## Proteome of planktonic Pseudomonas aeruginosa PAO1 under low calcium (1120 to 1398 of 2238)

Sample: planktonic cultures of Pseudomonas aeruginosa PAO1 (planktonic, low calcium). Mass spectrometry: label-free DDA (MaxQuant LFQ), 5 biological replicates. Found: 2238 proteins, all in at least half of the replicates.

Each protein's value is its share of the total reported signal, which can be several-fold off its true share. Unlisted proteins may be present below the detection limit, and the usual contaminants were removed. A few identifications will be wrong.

Gene name	Protein name	Share (ppm)	Seen in
trhO	tRNA uridine(34) hydroxylase	68	5/5
ccoN2	cytochrome-c oxidase	68	5/5
waaF	lipopolysaccharide heptosyltransferase II	68	5/5
gltP	Probable proton/glutamate-aspartate symporter	68	5/5
fliD	B-type flagellar hook-associated protein 2	67	5/5
PA0419	Ribosomal RNA small subunit methyltransferase E	67	5/5
argF	Ornithine carbamoyltransferase, anabolic	67	5/5
PA1789	UspA domain-containing protein	67	5/5
kynU	Kynureninase	67	5/5
pvdL	PvdL	67	5/5
mupP	N-acetylmuramic acid 6-phosphate phosphatase	67	5/5
recR	Recombination protein RecR	67	5/5
PA5152	Probable ATP-binding component of ABC transporter	67	5/5
PA3009	Uncharacterized protein	67	5/5
nadC	Nicotinate-nucleotide pyrophosphorylase [carboxylating]	66	5/5
PA0604	Probable binding protein component of ABC transporter	66	5/5
ratA	Ribosome association toxin RatA	66	4/5
PA5440	Probable peptidase	66	5/5
moaC	Cyclic pyranopterin monophosphate synthase	66	5/5
sspB	Stringent starvation protein B	66	5/5
lnt	Apolipoprotein N-acyltransferase	66	5/5
PA4440	Thioesterase domain-containing protein	66	5/5
PA1462	Probable plasmid partitioning protein	65	5/5
thiE	Thiamine-phosphate synthase	65	5/5
fimW	Cyclic-di-GMP receptor FimW	65	5/5
wspA	Probable chemotaxis transducer	65	5/5
amn	AMP nucleosidase	64	5/5
PA2659	PepSY domain-containing protein	64	5/5
algW	AlgW protein	64	5/5
PA2826	Glutathione peroxidase	64	5/5
PA4840	SUI1 domain-containing protein	64	5/5
mltD	Membrane-bound lytic murein transglycosylase D	64	5/5
mtnB	Methylthioribulose-1-phosphate dehydratase	64	5/5
PA5001	Spore protein YkvP/CgeB glycosyl transferase-like domain-containing protein	64	5/5
ppx	Exopolyphosphatase	64	5/5
ihfA	Integration host factor subunit alpha	64	4/5
PA1769	Putative phosphoenolpyruvate synthase regulatory protein	64	5/5
PA4068	Probable epimerase	63	5/5
PA0891	Succinylglutamate desuccinylase/Aspartoacylase catalytic domain-containing protein	63	5/5
relA	GTP pyrophosphokinase	63	5/5
dnaB	Replicative DNA helicase	63	5/5
gcvP1	Glycine dehydrogenase (decarboxylating) 1	63	5/5
PA3110	SPOR domain-containing protein	63	5/5
flgH	Flagellar L-ring protein	63	5/5
mreC	Cell shape-determining protein MreC	63	5/5
PA2776	FAD dependent oxidoreductase domain-containing protein	63	5/5
tolA	Tol-Pal system protein TolA	63	5/5
PA5475	Acetyltransferase PA5475	63	5/5
gor	Glutathione reductase	63	5/5
mtnC	Enolase-phosphatase E1	63	5/5
pth	Peptidyl-tRNA hydrolase	63	5/5
senC	SenC	63	5/5
epd	Erythrose-4-phosphate dehydrogenase	63	5/5
PA1623	Glutathione S-transferase	62	5/5
rnpA	Ribonuclease P protein component	62	5/5
trmD	tRNA (guanine-N(1)-)-methyltransferase	62	5/5
PA3998	UPF0250 protein PA3998	62	5/5
PA5176	Nudix hydrolase domain-containing protein	62	5/5
rsmI	Ribosomal RNA small subunit methyltransferase I	62	5/5
rluC	Ribosomal large subunit pseudouridine synthase C	62	5/5
PA4923	Cytokinin riboside 5'-monophosphate phosphoribohydrolase	62	5/5
PA3793	DUF5629 domain-containing protein	62	5/5
ligA	DNA ligase	62	5/5
xseB	Exodeoxyribonuclease 7 small subunit	62	5/5
nadK	NAD kinase	61	5/5
ubiD	3-octaprenyl-4-hydroxybenzoate carboxy-lyase	61	5/5
gntR	HTH-type transcriptional regulator GntR	61	5/5
trpG	Anthranilate synthase component 2	61	5/5
PA0171	ATP-binding protein	61	5/5
PA1608	Probable chemotaxis transducer	61	5/5
yfiB	Outer-membrane lipoprotein YfiB	61	5/5
coaX	Type III pantothenate kinase	61	5/5
ribF	Riboflavin biosynthesis protein	61	5/5
sltB1	Soluble lytic transglycosylase B	61	5/5
PA5062	Polyhydroxyalkanoic acid system protein	61	5/5
dbpA	RNA helicase DbpA	61	5/5
acnA	Aconitate hydratase A	60	5/5
PA0148	Adenine deaminase	60	5/5
cspD	Cold shock-like protein CspD	60	5/5
PA0460	DUF2780 domain-containing protein	60	5/5
PA4465	Nucleotide-binding protein PA4465	60	5/5
PA3691	DUF4398 domain-containing protein	60	5/5
PA5340	Lipoprotein	60	5/5
bkdB	Lipoamide acyltransferase component of branched-chain alpha-keto acid dehydrogenase complex	60	5/5
mucA	Sigma factor AlgU negative regulatory protein	59	5/5
dsbE	Thiol:disulfide interchange protein DsbE	59	5/5
astE	Succinylglutamate desuccinylase	59	5/5
PA0902	Low specificity L-threonine aldolase	59	5/5
nuoN	NADH-quinone oxidoreductase subunit N	59	4/5
PA3908	Immunity protein 52 domain-containing protein	58	5/5
chpC	Probable chemotaxis protein	58	5/5
PA2843	Phospho-2-dehydro-3-deoxyheptonate aldolase	58	5/5
PA4991	Probable FAD-dependent oxidoreductase PA4991	58	5/5
PA4487	DUF2135 domain-containing protein	58	5/5
murG	UDP-N-acetylglucosamine--N-acetylmuramyl-(pentapeptide) pyrophosphoryl-undecaprenol N-acetylglucosamine transferase	58	5/5
rnhB	Ribonuclease HII	58	5/5
PA1597	Dienelactone hydrolase domain-containing protein	57	5/5
thrB	Homoserine kinase	57	5/5
PA2537	Probable acyltransferase	57	5/5
aroQ	Monofunctional chorismate mutase	57	5/5
PA5364	Probable two-component response regulator	57	5/5
PA3022	MOSC domain-containing protein	57	5/5
ackA	Acetate kinase	57	5/5
PA4451	BolA family transcriptional regulator	57	5/5
PA2463	POTRA domain-containing protein	57	5/5
bauC	Malonate-semialdehyde dehydrogenase	57	5/5
PA3632	UPF0033 domain-containing protein	57	5/5
mpl	UDP-N-acetylmuramate--L-alanyl-gamma-D-glutamyl-meso-2,6-diaminoheptandioate ligase	57	5/5
PA4079	Probable dehydrogenase	57	5/5
PA4017	Oxidoreductase	57	5/5
PA4195	Probable binding protein component of ABC transporter	57	5/5
pilW	Type 4 fimbrial biogenesis protein PilW	57	5/5
pvdN	PvdN	56	5/5
nosZ	Nitrous-oxide reductase	56	5/5
rlmJ	Ribosomal RNA large subunit methyltransferase J	56	5/5
oprJ	Outer membrane protein OprJ	56	5/5
fimX	FimX	56	5/5
PA3768	Probable metallo-oxidoreductase	56	5/5
mfd	Transcription-repair-coupling factor	56	5/5
PA4455	Intermembrane phospholipid transport system permease protein MlaE	56	5/5
mrcB	Penicillin-binding protein 1B	56	5/5
PA5498	High-affinity zinc uptake system protein ZnuA	56	5/5
fadH1	2,4-dienoyl-CoA reductase FadH1	56	5/5
fruR	Fructose transport system repressor FruR	56	5/5
PA4722	Aminotransferase	56	5/5
dsbG	Thiol:disulfide interchange protein DsbG	56	5/5
folC	Dihydrofolate synthase/folylpolyglutamate synthase	55	5/5
PA4611	DUF465 domain-containing protein	55	5/5
PA3827	LPS export ABC transporter permease LptG	55	5/5
alr	Alanine racemase, biosynthetic	55	5/5
PA2378	Probable aldehyde dehydrogenase	55	5/5
PA4029	VTT domain-containing protein	55	5/5
pbpG	D-alanyl-D-alanine endopeptidase	54	5/5
ubiB	Probable protein kinase UbiB	54	5/5
PA5055	Gamma-butyrobetaine hydroxylase-like N-terminal domain-containing protein	54	5/5
phuR	Heme/hemoglobin uptake outer membrane receptor PhuR	54	5/5
mgtE	Magnesium transporter MgtE	54	5/5
PA3297	RNA helicase	54	5/5
usg	USG-1 protein homolog	54	5/5
PA3859	Carboxylesterase	54	5/5
PA3225	Probable transcriptional regulator	54	5/5
PA4615	ferredoxin--NADP(+) reductase	54	5/5
PA0434	TonB-dependent receptor	54	5/5
PA0947	Uncharacterized protein	54	5/5
pilI	Protein PilI	54	5/5
ccmF	Cytochrome c-type biogenesis protein CcmF	54	5/5
waaC	Lipopolysaccharide heptosyltransferase 1	53	5/5
PA3694	Lipoprotein	53	5/5
cheR1	Chemotaxis protein methyltransferase 1	53	5/5
PA4131	Probable iron-sulfur protein	53	5/5
PA0011	Probable 2-OH-lauroyltransferase	53	5/5
pctA	Methyl-accepting chemotaxis protein PctA	53	5/5
lpxB	Lipid-A-disaccharide synthase	53	5/5
tonB3	TonB3	53	5/5
cyaY	Iron-sulfur cluster assembly protein CyaY	53	5/5
PA3468	Mechanosensing system component YbdG	53	5/5
PA3850	DUF1963 domain-containing protein	53	5/5
PA1852	DUF3509 domain-containing protein	53	5/5
moeA2	Molybdopterin molybdenumtransferase	53	5/5
PA0038	Dodecin flavoprotein	53	5/5
PA2631	Probable acetyl transferase	53	5/5
pxpA2	5-oxoprolinase subunit A 2	53	5/5
hflD	High frequency lysogenization protein HflD homolog	53	5/5
radA	DNA repair protein RadA	53	5/5
waaG	UDP-glucose:(Heptosyl) LPS alpha 1,3-glucosyltransferase WaaG	53	5/5
ldcA	Lysine decarboxylase LdcA	53	5/5
mucB	Sigma factor AlgU regulatory protein MucB	53	5/5
nmoA	Nitronate monooxygenase	53	5/5
thiO	Glycine oxidase	53	5/5
PA4998	Toluene tolerance protein	53	5/5
fliA	RNA polymerase sigma factor FliA	52	5/5
PA4621	Probable oxidoreductase	52	5/5
xcpQ	Secretin XcpQ	52	5/5
lexA	LexA repressor	52	5/5
hemH	Ferrochelatase	52	5/5
gcvT2	aminomethyltransferase	52	5/5
ccpA	Cytochrome c551 peroxidase	52	5/5
kynB	Kynurenine formamidase	52	5/5
PA0562	Probable hydrolase	52	5/5
PA4972	DUF3298 domain-containing protein	52	5/5
PA0834	Phospholipid/glycerol acyltransferase domain-containing protein	52	5/5
PA5221	Probable FAD-dependent monooxygenase	52	5/5
PA0840	Probable oxidoreductase	52	5/5
PA3047	Probable D-alanyl-D-alanine carboxypeptidase	51	5/5
PA4348	Metallo-beta-lactamase domain-containing protein	51	5/5
tmk	Thymidylate kinase	51	5/5
PA3766	Probable aromatic amino acid transporter	51	4/5
PA3123	RidA family protein	51	4/5
popD	Translocator outer membrane protein PopD	51	5/5
PA4434	Protein tas	51	5/5
PA3849	Nucleoid-associated protein PA3849	51	5/5
PA4506	ABC-type dipeptide transporter	51	5/5
PA0267	Response regulator	51	5/5
PA5052	SPOR domain-containing protein	51	5/5
PA0055	DUF1993 domain-containing protein	51	5/5
fleR	Response regulator protein FleR	50	5/5
folA	Dihydrofolate reductase	50	5/5
fliM	Flagellar motor switch protein FliM	50	5/5
holA	DNA polymerase III subunit delta	50	5/5
PA3353	Pilus assembly protein PilZ	50	5/5
tssM1	Type VI secretion system component TssM1	50	5/5
braE	High-affinity branched-chain amino acid transport system permease protein BraE	50	4/5
PA1043	Collagen-like protein	50	5/5
tagJ	Type VI secretion system accessory component TagJ	50	5/5
lipB	Octanoyltransferase	50	5/5
PA0953	Probable thioredoxin	49	5/5
algR	Positive alginate biosynthesis regulatory protein	49	5/5
modA	Tungstate/molybdate/chromate-binding protein ModA	49	5/5
tsi6	Immune protein Tsi6	49	5/5
PA5519	HotDog ACOT-type domain-containing protein	49	4/5
PA1203	Peroxiredoxin	49	5/5
PA3566	ABM domain-containing protein	49	4/5
PA1837	DUF934 domain-containing protein	49	5/5
PA2119	Alcohol dehydrogenase (Zn-dependent)	49	5/5
PA0319	DNA-binding protein	49	5/5
ccmH	Cytochrome c-type biogenesis protein CcmH	49	5/5
PA2730	HrgA protein	49	5/5
spoT	guanosine-3',5'-bis(diphosphate) 3'-diphosphatase	49	5/5
PA1526	Probable transcriptional regulator	49	5/5
PA0068	Uncharacterized protein	49	4/5
PA4992	NADP-dependent oxidoreductase domain-containing protein	49	5/5
PA3020	Probable soluble lytic transglycosylase	49	5/5
PA5027	UspA domain-containing protein	49	5/5
ampDh2	N-acetylmuramoyl-L-alanine amidase	49	5/5
PA2901	DUF4398 domain-containing protein	49	5/5
PA5022	Mechanosensitive channel MscK	49	5/5
rep	ATP-dependent DNA helicase Rep	49	5/5
PA2666	6-carboxy-5,6,7,8-tetrahydropterin synthase	49	5/5
kdpA	Potassium-transporting ATPase potassium-binding subunit	49	4/5
rsmC	Ribosomal RNA small subunit methyltransferase C	48	5/5
flgE	Flagellar hook protein FlgE	48	5/5
icp	Inhibitor of cysteine peptidase	48	5/5
spuB	Probable glutamine synthetase	48	5/5
PA3732	DUF2170 family protein	48	5/5
PA4851	Zinc finger/thioredoxin putative domain-containing protein	48	5/5
PA1014	Probable glycosyl transferase	48	5/5
PA3842	Probable chaperone	48	5/5
PA4390	Peptide chain release factor RF-3	48	5/5
PA0915	DUF1456 family protein	48	5/5
PA0588	PrkA AAA domain-containing protein	48	5/5
PA4918	nicotinamidase	48	5/5
PA0838	Glutathione peroxidase	48	5/5
PA5521	Probable short-chain dehydrogenase	48	5/5
pilR	Response regulator protein PilR	48	5/5
cti	Cis/trans isomerase	47	5/5
PA0541	Cytochrome c	47	5/5
PA0848	Thioredoxin peroxidase	47	5/5
PA3356	GS catalytic domain-containing protein	47	5/5
PA0794	aconitate hydratase	47	5/5
PA1304	Probable oligopeptidase	47	5/5
motB	Chemotaxis protein MotB	47	5/5
gmhB	D-glycero-beta-D-manno-heptose-1,7-bisphosphate 7-phosphatase	47	5/5
dnr	Transcriptional regulator Dnr	47	5/5
bkdA1	2-oxoisovalerate dehydrogenase subunit alpha	47	5/5
PA4180	Probable acetolactate synthase large subunit	47	5/5
aroE	Shikimate dehydrogenase (NADP(+))	47	5/5
PA3613	Xylulose 5-phosphate/Fructose 6-phosphate phosphoketolase N-terminal domain-containing protein	47	5/5
PA5133	M23ase beta-sheet core domain-containing protein	47	5/5
PA3084	DUF2797 domain-containing protein	47	5/5
PA4233	Probable major facilitator superfamily (MFS) transporter	47	4/5
rsmB	Ribosomal RNA small subunit methyltransferase B	47	5/5
PA1790	tRNA-(Ms[2]io[6]A)-hydroxylase	46	5/5
phoU	Phosphate-specific transport system accessory protein PhoU homolog	46	5/5
motA	Chemotaxis protein MotA	46	5/5
glyA1	Serine hydroxymethyltransferase 1	46	3/5
PA3106	Uncharacterized oxidoreductase PA3106	46	5/5
PA3631	Selenium metabolism membrane protein YedE/FdhT	46	5/5
PA1164	tRNA threonylcarbamoyladenosine dehydratase	46	5/5
PA0046	DUF4810 domain-containing protein	46	5/5
ftsX	Cell division protein FtsX	46	5/5
PA2986	Lipoprotein-releasing ABC transporter permease subunit	46	5/5
truA	tRNA pseudouridine synthase A	46	5/5
recQ	DNA helicase RecQ	46	5/5
PA4026	Probable acetyltransferase	46	5/5
ptsP	phosphoenolpyruvate--protein phosphotransferase	46	5/5
PA3202	YCII-related domain-containing protein	45	4/5
PA2483	Luciferase-like monooxygenase	45	5/5
PA3567	Zinc-type alcohol dehydrogenase-like protein	45	5/5
cbpA	cAMP-binding protein A	45	5/5